== Danio rerio aldh9a1b – 4-trimethylaminobutyraldehyde dehydrogenase B [Q802W2] ==

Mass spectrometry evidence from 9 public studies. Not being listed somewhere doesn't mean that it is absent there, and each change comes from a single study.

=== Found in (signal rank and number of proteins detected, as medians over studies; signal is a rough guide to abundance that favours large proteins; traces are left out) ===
• liver [#680 of 5200 (1 study)]
• retina [#420 of 1300 (1 study)]
• embryo [#980 of 3800 (3 studies, 240 to 2700)]
• brain [#480 of 710 (1 study)]
• atrium [#1400 of 5300 (1 study)]
• ventricle [#1500 of 5000 (1 study)]
• PAC2 cells [#1900 of 6400 (1 study)]
• larval trunk [#3600 of 5700 (1 study)]

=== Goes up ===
• day 28 (late stationary phase) vs day 4 (early exponential phase) — zebrafish PAC2 embryonic cell line cultured cells — 1.5x (n=3)
• day 18 (early stationary phase) vs day 7 (mid-exponential phase) — zebrafish PAC2 embryonic cell line cultured cells — 1.5x (n=3)